**Bos taurus NCALD Neurocalcin-delta [P61602]**

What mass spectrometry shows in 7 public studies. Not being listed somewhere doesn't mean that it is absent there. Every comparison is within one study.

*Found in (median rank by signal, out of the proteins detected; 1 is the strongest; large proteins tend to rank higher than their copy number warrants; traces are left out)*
submandibular gland; no. 490 of 3100 (1 study)
arcuate nucleus; no. 810 of 4300 (1 study)
cerebral cortex; no. 610 of 1200 (1 study)
testis; no. 2400 of 4400 (1 study)
kidney; no. 2800 of 5200 (1 study)

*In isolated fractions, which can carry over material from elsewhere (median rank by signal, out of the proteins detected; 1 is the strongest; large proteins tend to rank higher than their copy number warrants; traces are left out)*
retinal rod outer segment discs, soluble fraction; no. 36 of 140 (1 study)
rod outer segments, membranes; no. 630 of 2900 (1 study)